# MED13 (Mediator of RNA polymerase II transcription subunit 13), Arabidopsis thaliana

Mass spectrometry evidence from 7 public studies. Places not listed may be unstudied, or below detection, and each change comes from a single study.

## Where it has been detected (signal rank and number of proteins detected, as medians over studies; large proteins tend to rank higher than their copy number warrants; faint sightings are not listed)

  root [rank 4600 of 7300 (2 studies, 4300 to 4900)]

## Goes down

  nitrogen starvation vs control with nitrogen, in atg5 knockout — Arabidopsis thaliana plants — quantified only in atg5 control (n=4)

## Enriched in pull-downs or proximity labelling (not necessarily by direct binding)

  NRPD1-3xFLAG pull-down vs nrpd1-3 mutant without tag — anti-FLAG pull-downs from flowers of Arabidopsis thaliana — quantified only in NRPD1 WT (n=3)
  PININ-TurboID vs TurboID-YFP control — streptavidin pull-downs from 10-day-old Arabidopsis thaliana seedlings — 3.8-fold (n=3)
  RGA-TurboID pull-down vs GFP-TurboID control — streptavidin pull-downs from Arabidopsis thaliana seedlings expressing RGA-TurboID vs streptavidin pull-downs from Arabidopsis thaliana seedlings expressing GFP-TurboID — 4-fold (n=3)
  TurboID-ROP6 pull-down vs TurboID-YFP alone, both mock-treated — streptavidin pull-downs from 7-day-old Arabidopsis thaliana seedlings expressing TurboID-Venus-ROP6 vs streptavidin pull-downs from 7-day-old Arabidopsis thaliana seedlings expressing TurboID-YFP — 6.1-fold (n=3)